Streptomyces coelicolor SCO1782 – Membrane protein

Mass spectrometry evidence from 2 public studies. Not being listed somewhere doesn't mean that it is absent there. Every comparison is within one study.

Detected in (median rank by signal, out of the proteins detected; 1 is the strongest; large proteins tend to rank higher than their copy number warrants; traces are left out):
- cultured cells  no. 1300 of 2000 (1 study)

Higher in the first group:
- strain 2H1A vs wild type — Streptomyces coelicolor colonies grown on SFM agar — quantified only in 2H1A (n=3)
- strain 8H1B vs wild type — Streptomyces coelicolor colonies grown on SFM agar — quantified only in 8H1B (n=3)
- strain 9H1B vs wild type — Streptomyces coelicolor colonies grown on SFM agar — quantified only in 9H1B (n=3)